# Sus scrofa SCP2, Uncharacterized protein

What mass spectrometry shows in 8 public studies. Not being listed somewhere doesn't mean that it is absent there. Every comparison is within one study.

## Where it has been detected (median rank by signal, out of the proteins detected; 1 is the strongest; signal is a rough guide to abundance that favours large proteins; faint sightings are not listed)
- pancreatic ductal organoids  no. 820 of 8300 (1 study)
- bladder urothelium  no. 220 of 490 (1 study)
- lung lower lobe  no. 620 of 3200 (1 study)
- lung upper lobe  no. 620 of 2900 (1 study)
- lung  no. 640 of 2400 (1 study)
- airway leukocytes  no. 690 of 2400 (1 study)
- ileum  no. 940 of 3300 (1 study)
- cecum  no. 1100 of 3500 (1 study)
- distal colon  no. 1200 of 3200 (1 study)
- jejunum  no. 1300 of 3500 (1 study)
- heart left ventricle  no. 840 of 1300 (1 study)
- left atrium  no. 1800 of 5200 (1 study)
- stomach fundus  no. 1200 of 2400 (1 study)
- pancreas  no. 2200 of 6900 (1 study)
- right atrium  no. 1900 of 5200 (1 study)
- right ventricle  no. 1900 of 5000 (1 study)
- left ventricle  no. 2000 of 5000 (1 study)
- duodenum  no. 2000 of 3500 (1 study)
- proximal colon  no. 2100 of 3500 (1 study)

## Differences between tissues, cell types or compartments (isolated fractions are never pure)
- jejunum vs proximal colon [gastrointestinal mucus of adult pig]: 1.8x higher (n=3)